Title: Danio rerio Sodium/potassium-transporting ATPase subunit beta (atp1b3a) [Q8QHI1]

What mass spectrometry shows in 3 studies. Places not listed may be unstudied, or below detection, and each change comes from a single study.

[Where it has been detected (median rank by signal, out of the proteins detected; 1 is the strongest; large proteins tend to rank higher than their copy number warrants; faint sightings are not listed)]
- eye — no. 930 of 2700 (1 study)
- larval trunk — no. 2100 of 5700 (1 study)
- sperm — no. 2400 of 4700 (1 study)